Title: Felis catus RPL3 (Large ribosomal subunit protein uL3) [A0ABI7YCV3]

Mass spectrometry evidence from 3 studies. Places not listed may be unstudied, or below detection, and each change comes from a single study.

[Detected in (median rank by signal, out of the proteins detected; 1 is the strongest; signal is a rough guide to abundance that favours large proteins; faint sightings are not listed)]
* renal medulla	#680 of 2400 (1 study)
* renal cortex	#720 of 2600 (1 study)
* skeletal muscle	#760 of 2100 (1 study)
* oocytes	#1100 of 3200 (1 study)